SORBS1 Sorbin and SH3 domain containing 1 in Gallus gallus

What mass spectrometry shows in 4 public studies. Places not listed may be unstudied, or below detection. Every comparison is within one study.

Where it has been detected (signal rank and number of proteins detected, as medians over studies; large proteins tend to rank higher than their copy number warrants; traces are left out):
bursa of Fabricius (Gallus gallus with Reticuloendotheliosis virus); rank 1000 of 5600 (1 study)
liver; rank 2100 of 5300 (1 study)
brain; rank 3200 of 6300 (1 study)
chondrogenic micromass culture; rank 3700 of 5900 (1 study)

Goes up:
chondrogenic micromass cultures from chicken embryonic limb bud chondroprogenitor cells | day 6 vs day 1 of chondrogenic culture | 2.3x (n=3)